## Rattus norvegicus Constitutive coactivator of peroxisome proliferator-activated receptor gamma (Fam120b)

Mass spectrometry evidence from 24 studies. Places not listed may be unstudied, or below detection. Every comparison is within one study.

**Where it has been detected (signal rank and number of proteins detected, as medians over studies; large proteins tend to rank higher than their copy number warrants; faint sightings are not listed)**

neurointermediate lobe of pituitary	rank 1200 of 7400 (2 studies, 920 to 1400)
right ventricle	rank 1800 of 5300 (1 study)
frontal cortex	rank 2100 of 6700 (1 study)
medial amygdala	rank 1800 of 4500 (1 study)
left atrium	rank 2100 of 5600 (1 study)
spinal cord	rank 2300 of 6700 (2 studies, 1500 to 3200)
cortical neurons	rank 2000 of 4700 (1 study)
brain	rank 2300 of 5700 (2 studies, 2200 to 2400)
medial prefrontal cortex	rank 2100 of 4500 (1 study)
right atrium	rank 2600 of 5700 (1 study)
INS-1E cells	rank 3500 of 10000 (1 study)
left ventricle	rank 2500 of 5400 (1 study)
heart	rank 2800 of 6700 (1 study)
heart primordium	rank 3000 of 7200 (1 study)
cerebellum molecular layer	rank 2600 of 5100 (1 study)
cerebellar white matter	rank 2600 of 4900 (1 study)
primitive heart tube	rank 3100 of 7100 (1 study)
liver	rank 2800 of 5300 (2 studies, 2200 to 3500)
nucleus accumbens	rank 3100 of 5900 (2 studies, 2000 to 4200)
hippocampus	rank 3100 of 5600 (5 studies, 1900 to 3800)
trigeminal ganglion	rank 3200 of 4800 (1 study)
cultured neuronal cells	rank 4000 of 6300 (1 study)

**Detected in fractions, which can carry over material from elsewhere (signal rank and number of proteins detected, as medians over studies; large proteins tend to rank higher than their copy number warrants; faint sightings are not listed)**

INS-1E cells, nucleus	rank 980 of 9300 (1 study)

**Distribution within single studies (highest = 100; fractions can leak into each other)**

fractions of INS-1E cells: nucleus 100, whole 13, membranes 13, cytoplasm 9

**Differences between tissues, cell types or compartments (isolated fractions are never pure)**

cytoplasm vs total lysate [Rattus norvegicus INS-1E cells]: 1.8× lower (n=3)
nucleus vs total lysate [Rattus norvegicus INS-1E cells]: 7.4× higher (n=3)